TMOD3 – Tropomodulin-3, Homo sapiens (entries 1 to 262 of 1050)

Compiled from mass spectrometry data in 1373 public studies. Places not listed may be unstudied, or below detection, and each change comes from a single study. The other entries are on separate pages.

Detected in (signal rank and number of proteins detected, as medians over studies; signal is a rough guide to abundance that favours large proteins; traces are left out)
cultured breast cell line [rank 200 of 6900 (1 study)]
buccal epithelial cells [rank 63 of 440 (1 study)]
luminal progenitor cells [rank 240 of 5800 (1 study)]
HCA2 fibroblasts [rank 140 of 2000 (1 study)]
platelets [rank 180 of 3100 (7 studies, 120 to 310)]
iPSC-derived midbrain progenitor cells [rank 320 of 6700 (1 study)]
fibroblastic foci [rank 210 of 2700 (1 study)]
aortic smooth muscle cells [rank 310 of 5300 (1 study)]
bronchial epithelial cells (Homo sapiens with Severe acute respiratory syndrome coronavirus 2) [rank 330 of 5400 (1 study)]
mammary xenograft tumor (Homo sapiens with Mus musculus) [rank 420 of 8100 (1 study)]
peripheral blood mononuclear cells [rank 370 of 5900 (5 studies, 280 to 950)]
blood platelets [rank 210 of 1900 (3 studies, 180 to 310)]
SW1990 cells [rank 410 of 7000 (1 study)]
lung microvascular endothelial cells [rank 340 of 4600 (1 study)]
bronchial epithelial cells (Homo sapiens with Severe acute respiratory syndrome-related coronavirus) [rank 370 of 5400 (1 study)]
intestinal epithelial cell monolayers [rank 370 of 5500 (1 study)]
HFFF-TERT fibroblasts (Homo sapiens with human cytomegalovirus) [rank 440 of 5800 (1 study)]
A549-hACE2 cells [rank 510 of 6700 (1 study)]
dental pulp stem cells [rank 420 of 4400 (1 study)]
AC16 cells (Homo sapiens with Severe acute respiratory syndrome coronavirus 2) [rank 420 of 4400 (1 study)]
HBEC3-KT cells [rank 440 of 4600 (1 study)]
spleen [rank 360 of 3200 (1 study)]
A549-hACE2 cells (Homo sapiens with Severe acute respiratory syndrome coronavirus 2) [rank 530 of 6700 (1 study)]
gingival crevicular fluid [rank 200 of 880 (1 study)]
memory T cells [rank 500 of 5500 (1 study)]
bone marrow mesenchymal progenitor cells [rank 400 of 3500 (1 study)]
dermal lymphatic endothelial cells [rank 470 of 4600 (1 study)]
lung adenocarcinoma cells [rank 590 of 7100 (2 studies, 380 to 790)]
inner foreskin [rank 170 of 580 (1 study)]
1321N1 cells [rank 740 of 11000 (1 study)]
NALM-6 cells [rank 640 of 8100 (1 study)]
amnion [rank 330 of 2100 (1 study)]
Panc 10.05 cells [rank 530 of 5500 (1 study)]
N/TERT-1 keratinocytes [rank 600 of 6900 (1 study)]
SNU-C5 cells (Homo sapiens with Escherichia coli) [rank 690 of 9100 (1 study)]
naive T cells [rank 540 of 5400 (1 study)]
skin organoid epidermis [rank 620 of 7100 (1 study)]
TIG-3 cells [rank 610 of 6700 (1 study)]
1BR3-hTERT cells [rank 640 of 7400 (1 study)]
coronary artery endothelial cells [rank 470 of 3900 (4 studies, 400 to 1300)]
internal thoracic artery endothelial cells [rank 420 of 3000 (1 study)]
A-498 cells [rank 650 of 7400 (1 study)]
SNU-C5 cells [rank 680 of 8000 (1 study)]
EGI-1 cells [rank 580 of 5800 (1 study)]
leukocytes [rank 230 of 880 (1 study)]
outer foreskin [rank 190 of 600 (1 study)]
BeWo b30 cells [rank 490 of 4000 (1 study)]
LS1034 cells [rank 690 of 7900 (1 study)]
lentoid bodies [rank 730 of 8700 (1 study)]
kidney tubular epithelial cells [rank 750 of 9200 (1 study)]
NCI-H1568 cells [rank 660 of 7200 (1 study)]
WM239A cells [rank 670 of 7200 (1 study)]
esophagus [rank 460 of 3400 (5 studies, 410 to 1000)]
A549 cells (Homo sapiens with Simian adenovirus Y25 with Severe acute respiratory syndrome coronavirus 2) [rank 640 of 6400 (1 study)]
circulating osteoprogenitor cells [rank 430 of 2900 (1 study)]
H226 cells [rank 460 of 3100 (1 study)]
mature monocyte-derived dendritic cells (Homo sapiens with human herpesvirus 1) [rank 500 of 3800 (1 study)]
MRC-5 cells [rank 560 of 4700 (2 studies, 430 to 690)]
iPSC-derived astrocytes (Homo sapiens with JC polyomavirus) [rank 720 of 7600 (1 study)]
JJN-3 cells [rank 760 of 8400 (1 study)]
MDA-MB-436 cells [rank 340 of 1600 (1 study)]
breast cell lines [rank 400 of 2300 (1 study)]
DU145 cells [rank 660 of 6200 (2 studies, 440 to 870)]
SK-N-SH cells (Homo sapiens with Severe acute respiratory syndrome coronavirus 2) [rank 570 of 4600 (1 study)]
A1847 cells [rank 550 of 4400 (1 study)]
gastric cancer cell lines [rank 720 of 7500 (1 study)]
neutrophils [rank 460 of 3100 (4 studies, 410 to 640)]
glomerulus [rank 360 of 1800 (5 studies, 280 to 870)]
HFFF2 cells [rank 680 of 6700 (1 study)]
RPTEC/TERT1 cells [rank 530 of 4000 (1 study)]
blood neutrophils [rank 500 of 3500 (10 studies, middle half 470 to 820)]
cardiac endothelial cells [rank 770 of 8400 (1 study)]
HGEK-16 gingival keratinocytes (Homo sapiens with Aggregatibacter actinomycetemcomitans) [rank 490 of 3300 (1 study)]
CD4+CCR6+ T cells [rank 600 of 5000 (1 study)]
pancreatic stroma [rank 620 of 5300 (1 study)]
iPSC-derived retinal pigment epithelium [rank 740 of 7600 (1 study)]
CD4+ T cells [rank 610 of 5200 (4 studies, 210 to 2800)]
EBC-1 cells [rank 600 of 5000 (2 studies, 350 to 850)]
MRC-5 cells (Homo sapiens with Simian adenovirus Y25 with Severe acute respiratory syndrome coronavirus 2) [rank 660 of 5900 (1 study)]
A549 cells [rank 670 of 6200 (31 studies, middle half 600 to 840)]
enteroids [rank 690 of 6300 (1 study)]
hepatic stellate cells [rank 700 of 6400 (1 study)]
SiHa cells (Homo sapiens with Human papillomavirus type 16) [rank 550 of 3900 (1 study)]
olfactory neuroepithelial cells [rank 480 of 2900 (1 study)]
SU.86.86 cells [rank 780 of 7900 (1 study)]
SKOV3-IP1 cells [rank 700 of 6300 (1 study)]
colorectal cancer organoids [rank 690 of 6200 (3 studies, 460 to 820)]
mature monocyte-derived dendritic cells (Homo sapiens with human herpesvirus 2) [rank 550 of 3800 (1 study)]
HK-2 cells (Homo sapiens with Severe acute respiratory syndrome coronavirus 2) [rank 580 of 4300 (1 study)]
astrocytes (Homo sapiens with Severe acute respiratory syndrome coronavirus 2) [rank 660 of 5600 (1 study)]
cholangiocytes [rank 770 of 7500 (1 study)]
HK-2 cells [rank 610 of 4600 (2 studies, 560 to 660)]
bone marrow mesenchymal stromal cells [rank 630 of 4800 (2 studies, 570 to 680)]
hTERT RPE-1 cells [rank 760 of 7100 (3 studies, 450 to 900)]
cortex-derived Silk-Ovarioids [rank 220 of 580 (1 study)]
pancreatic duct-like organoids [rank 650 of 5200 (2 studies, 620 to 680)]
HMEC-1 cells [rank 520 of 3300 (1 study)]
aortic endothelial cells [rank 710 of 6100 (2 studies, 630 to 800)]
BJ-5ta cells [rank 730 of 6400 (1 study)]
synovial fibroblasts [rank 580 of 4100 (2 studies, 370 to 800)]
lung endothelial cells [rank 850 of 8500 (1 study)]
endothelial colony forming cells [rank 840 of 8300 (1 study)]
Hep3B2.1-7 cells [rank 750 of 6600 (1 study)]
Huh7 cells (Homo sapiens with Dengue virus) [rank 400 of 1800 (1 study)]
nasal epithelium ALI culture [rank 610 of 4300 (1 study)]
cervical squamous cell carcinoma cells [rank 750 of 6300 (1 study)]
liver endothelial cells [rank 860 of 8400 (1 study)]
cancer-associated fibroblasts [rank 770 of 6700 (2 studies, 720 to 820)]
dermal microvascular endothelial cells [rank 770 of 6700 (2 studies, 640 to 900)]
monocyte-derived mature dendritic cells (Homo sapiens with Human alphaherpesvirus 1) [rank 590 of 3900 (1 study)]
HGEK-16 gingival keratinocytes [rank 520 of 3100 (1 study)]
HFFF-TERT fibroblasts (Homo sapiens with Human betaherpesvirus 5) [rank 790 of 7000 (2 studies, 610 to 970)]
ARPE-19 cells [rank 770 of 6600 (2 studies, 330 to 1200)]
MD55A3 cells [rank 830 of 7700 (1 study)]
GP2d cells [rank 750 of 6200 (1 study)]
peripheral blood leukocytes [rank 610 of 4100 (1 study)]
nasal epithelium ALI culture (Homo sapiens with Severe acute respiratory syndrome coronavirus 2) [rank 630 of 4300 (1 study)]
synovial membrane [rank 800 of 7000 (1 study)]
A549 cells (Homo sapiens with Influenza A virus) [rank 800 of 7100 (4 studies, 750 to 940)]
LX-2 cells [rank 820 of 7300 (2 studies, 640 to 1000)]
RPE1 cells [rank 590 of 3800 (4 studies, 540 to 630)]
A431 cells [rank 750 of 6200 (4 studies, 500 to 950)]
HGEK-16 gingival keratinocytes (Homo sapiens with Aggregatibacter aphrophilus with Aggregatibacter actinomycetemcomitans) [rank 560 of 3300 (1 study)]
Calu-3 cells (Homo sapiens with Severe acute respiratory syndrome coronavirus 2) [rank 830 of 7400 (4 studies, 820 to 1100)]
MCF7 and T47D cells [rank 840 of 7400 (1 study)]
RERF-LC-KJ cells [rank 560 of 3300 (1 study)]
pancreatic tumor [rank 700 of 5100 (4 studies, 610 to 810)]
monocytes [rank 530 of 2900 (4 studies, 310 to 990)]
A549-ACE2 cells (Homo sapiens with Severe acute respiratory syndrome coronavirus 2) [rank 740 of 5700 (3 studies, 720 to 1200)]
kidney tubulointerstitium [rank 810 of 6800 (1 study)]
conventional CD4+ T cells [rank 540 of 3000 (1 study)]
kidney endothelial cells [rank 910 of 8500 (1 study)]
regulatory T cells [rank 550 of 3100 (1 study)]
myoblasts (Homo sapiens with Zika virus) [rank 570 of 3300 (1 study)]
blood outgrowth endothelial cells [rank 900 of 8300 (1 study)]
HMC3 cells [rank 890 of 8100 (2 studies, 610 to 1200)]
ERα-CALUX cells [rank 680 of 4700 (1 study)]
astrocytes (Homo sapiens with Human immunodeficiency virus 1 with Severe acute respiratory syndrome coronavirus 2) [rank 740 of 5600 (1 study)]
HPAC cells [rank 660 of 4300 (2 studies, 620 to 700)]
choroid plexus organoids [rank 800 of 6300 (1 study)]
N/TERT keratinocytes [rank 690 of 4700 (1 study)]
intestinal organoid monolayers (Homo sapiens with microbial community) [rank 800 of 6300 (1 study)]
brain endothelial cells [rank 930 of 8500 (1 study)]
alveolar type 2 epithelial cells [rank 520 of 2600 (1 study)]
hESC-derived organoids [rank 860 of 7200 (1 study)]
glomeruli [rank 400 of 1600 (3 studies, 260 to 550)]
pancreatic cancer cell lines [rank 600 of 3500 (1 study)]
Burkitt lymphoma tumor [rank 710 of 4900 (1 study)]
mesenchymal stem cells [rank 700 of 4800 (4 studies, 620 to 860)]
BT-20 cells [rank 790 of 6000 (2 studies, 640 to 940)]
HUVEC [rank 790 of 6000 (7 studies, 590 to 960)]
white blood cells [rank 470 of 2100 (2 studies, 260 to 680)]
DAOY cells [rank 790 of 5900 (2 studies, 720 to 850)]
A549-ACE2 cells (Homo sapiens with Severe acute respiratory syndrome-related coronavirus) [rank 770 of 5700 (1 study)]
RCC4 cells [rank 820 of 6300 (1 study)]
embryonic stem cells [rank 860 of 7100 (6 studies, 550 to 2200)]
Hs 578T cells [rank 770 of 5600 (2 studies, 740 to 800)]
HUVEC-CS cells [rank 790 of 5900 (1 study)]
umbilical cord blood [rank 480 of 2200 (1 study)]
iPSC-derived astrocytes [rank 850 of 6800 (4 studies, 510 to 2500)]
fibroblasts (Homo sapiens with Murine respirovirus) [rank 890 of 7300 (1 study)]
organotypic epidermis [rank 850 of 6700 (1 study)]
HFFF-TERT fibroblasts [rank 860 of 6900 (2 studies, 810 to 920)]
adipose tissue mast cells [rank 570 of 3000 (1 study)]
carotid atherosclerotic plaque [rank 700 of 4400 (1 study)]
proximal tubular epithelial cells [rank 830 of 6400 (1 study)]
A549 cells (Homo sapiens with Severe acute respiratory syndrome coronavirus 2) [rank 670 of 4100 (4 studies, 350 to 860)]
urothelial tumor cells [rank 640 of 3700 (1 study)]
HGEK-16 gingival keratinocytes (Homo sapiens with Aggregatibacter aphrophilus) [rank 610 of 3300 (1 study)]
placental villi (Homo sapiens with Zika virus) [rank 600 of 3200 (1 study)]
CD3+ T cells [rank 590 of 3100 (1 study)]
ABC-1 cells [rank 610 of 3300 (1 study)]
brain microvascular endothelial cells [rank 740 of 4900 (5 studies, 680 to 1300)]
meibomian gland carcinoma cells [rank 650 of 3800 (1 study)]
HFFF-TERT fibroblasts (Homo sapiens with Vaccinia virus) [rank 880 of 6900 (2 studies, 790 to 970)]
SW480 and SW620 cells [rank 640 of 3700 (1 study)]
Huh7 cells (Homo sapiens with Zika virus) [rank 450 of 1800 (1 study)]
CD34+ hematopoietic stem/progenitor cells [rank 880 of 7000 (1 study)]
OCI-Ly1 cells [rank 950 of 7900 (1 study)]
exocrine pancreas parenchyma [rank 820 of 5900 (1 study)]
LM2 cells [rank 910 of 7400 (1 study)]
SGBS preadipocytes [rank 550 of 2600 (1 study)]
monocyte-derived mature dendritic cells [rank 670 of 3900 (1 study)]
ACH-3P cells [rank 550 of 2600 (1 study)]
placental villi [rank 610 of 3200 (1 study)]
tumor [rank 850 of 6200 (1 study)]
liver sinusoidal endothelial cells [rank 900 of 6800 (1 study)]
OCI-AML2 cells [rank 790 of 5200 (2 studies, 750 to 820)]
Calu-3 cells [rank 940 of 7400 (2 studies, 790 to 1100)]
A549-ACE2 cells [rank 820 of 5700 (3 studies, 720 to 1300)]
AsPC-1 cells [rank 690 of 4000 (3 studies, 620 to 910)]
epidermis of skin equivalent [rank 660 of 3700 (1 study)]
AC16 cells [rank 890 of 6500 (2 studies, 700 to 1100)]
KYSE-270 cells [rank 1000 of 8300 (1 study)]
medulla-derived Silk-Ovarioids [rank 270 of 580 (1 study)]
SNU-475 cells [rank 360 of 1000 (1 study)]
WI-38 cells [rank 560 of 2500 (1 study)]
fibroblasts [rank 850 of 5700 (6 studies, 600 to 1700)]
iPSC-derived myoblasts [rank 850 of 5700 (1 study)]
OKF6/TERT1 cells [rank 720 of 4100 (1 study)]
leukemic stem/progenitor cells [rank 1000 of 7800 (1 study)]
NT2 cells [rank 880 of 6100 (2 studies, 320 to 1400)]
U937 cells [rank 830 of 5400 (6 studies, 580 to 1200)]
Caco-2 cells (Homo sapiens with Severe acute respiratory syndrome coronavirus 2) [rank 810 of 5100 (4 studies, 410 to 930)]
pericytes (Homo sapiens with Human immunodeficiency virus 1 with Severe acute respiratory syndrome coronavirus 2) [rank 920 of 6500 (1 study)]
kidney tubules [rank 800 of 5000 (1 study)]
PL45 cells [rank 570 of 2500 (1 study)]
monocyte-derived mature dendritic cells (Homo sapiens with Human alphaherpesvirus 2) [rank 710 of 3900 (1 study)]
mesangial cells [rank 940 of 6800 (1 study)]
bronchial epithelial cells [rank 700 of 3700 (3 studies, 370 to 990)]
trophectoderm stem cells [rank 630 of 3000 (1 study)]
colon cancer cells [rank 900 of 6100 (1 study)]
low-grade serous ovarian carcinoma cell lines [rank 850 of 5500 (1 study)]
HT-29 cells [rank 1000 of 7500 (5 studies, 660 to 1300)]
pericytes (Homo sapiens with Severe acute respiratory syndrome coronavirus 2) [rank 930 of 6500 (1 study)]
ileum [rank 690 of 3500 (1 study)]
oral squamous cell carcinoma [rank 780 of 4600 (1 study)]
monocyte-derived macrophages [rank 760 of 4300 (9 studies, middle half 620 to 940)]
induced hepatocytes [rank 890 of 5900 (1 study)]
umbilical vein endothelial cells [rank 750 of 4100 (6 studies, 310 to 1300)]
DKFZ-BT40 cells [rank 880 of 5600 (1 study)]
activated CD4+ T cells [rank 690 of 3400 (1 study)]
OPM-2 cells [rank 1100 of 8100 (1 study)]
endothelial cells [rank 610 of 2700 (2 studies, 490 to 730)]
OE19 cells [rank 670 of 3200 (1 study)]
lymphoblastoid cells [rank 710 of 3600 (2 studies, 660 to 760)]
pancreatic tumor epithelium [rank 670 of 3200 (1 study)]
head and neck squamous cell carcinoma tumor [rank 1100 of 9200 (1 study)]
bone marrow stromal stem cells [rank 720 of 3700 (1 study)]
SK-OV-3 cells [rank 700 of 3400 (6 studies, 190 to 1300)]
HL-60 cells [rank 870 of 5400 (5 studies, 700 to 1800)]
mobilized peripheral blood CD34+ cells [rank 1100 of 8300 (1 study)]
skin [rank 700 of 3400 (9 studies, middle half 550 to 780)]
A549 cells (Homo sapiens with Human adenovirus C serotype 5) [rank 900 of 5600 (1 study)]
kidney organoids [rank 740 of 3800 (2 studies, 570 to 910)]
skin fibroblasts [rank 760 of 4100 (9 studies, middle half 690 to 940)]
KG-1a cells [rank 930 of 6000 (1 study)]
peripheral blood leukemia cells [rank 900 of 5600 (3 studies, 880 to 1200)]
valve interstitial cells [rank 1100 of 7600 (1 study)]
Huh7 cells (Homo sapiens with Severe acute respiratory syndrome coronavirus 2) [rank 930 of 5900 (2 studies, 700 to 1200)]
epithelium overlying fibroblastic foci [rank 610 of 2500 (1 study)]
mature monocyte-derived dendritic cells [rank 750 of 3800 (1 study)]
SNU-387 cells [rank 970 of 6300 (2 studies, 640 to 1300)]
LPS141 cells [rank 1000 of 6600 (1 study)]
SW480 cells [rank 1000 of 6700 (8 studies, middle half 980 to 1800)]
myoblasts [rank 640 of 2700 (2 studies, 570 to 700)]
HaCaT cells (Homo sapiens with Human alphaherpesvirus 1) [rank 940 of 5800 (1 study)]
A549 cells (Homo sapiens with Influenza B virus) [rank 900 of 5300 (1 study)]
KGN cells [rank 790 of 4100 (3 studies, 690 to 920)]
BEAS-2B cells [rank 880 of 5100 (2 studies, 580 to 1200)]
esophageal epithelium [rank 620 of 2500 (1 study)]
SKM-1 cells [rank 960 of 6000 (1 study)]
Panc-1 cells [rank 950 of 5900 (7 studies, 590 to 2300)]
IGROV1 cells [rank 890 of 5200 (1 study)]
skin mast cells [rank 670 of 2900 (1 study)]
articular chondrocytes [rank 1100 of 7200 (1 study)]
sputum [rank 530 of 1800 (3 studies, 520 to 1300)]
fibroblasts (Homo sapiens with human cytomegalovirus) [rank 1000 of 6600 (1 study)]
T cells [rank 770 of 3700 (7 studies, 310 to 2500)]
femoral artery [rank 760 of 3600 (1 study)]
giant cell tumor of bone cells [rank 1100 of 7000 (1 study)]
Mono-Mac-6 cells [rank 980 of 6000 (1 study)]